== DNA N(6)-methyladenine demethylase ALKBH1A (ALKBH1A), Arabidopsis thaliana ==

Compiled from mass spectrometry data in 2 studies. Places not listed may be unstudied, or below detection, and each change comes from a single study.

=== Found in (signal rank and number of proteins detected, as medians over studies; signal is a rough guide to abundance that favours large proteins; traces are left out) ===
seedling | no. 3900 of 5800 (1 study)

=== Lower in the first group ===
nitrogen starvation vs control with nitrogen, in Arabidopsis thaliana Col-0 plants: 7.2-fold (n=4)
nitrogen starvation vs control with nitrogen, in atg5 knockout, in Arabidopsis thaliana plants: 2.8-fold (n=4)